NCU02588 (Nuclear movement protein nudC) in Neurospora crassa

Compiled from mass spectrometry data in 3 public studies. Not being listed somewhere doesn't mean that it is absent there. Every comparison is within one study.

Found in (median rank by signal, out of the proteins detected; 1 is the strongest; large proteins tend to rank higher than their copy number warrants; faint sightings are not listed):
  cultured cells: rank 1000 of 3200 (2 studies, 900 to 1200)
  mycelium: rank 2100 of 3600 (1 study)
  conidia: rank 2200 of 3600 (1 study)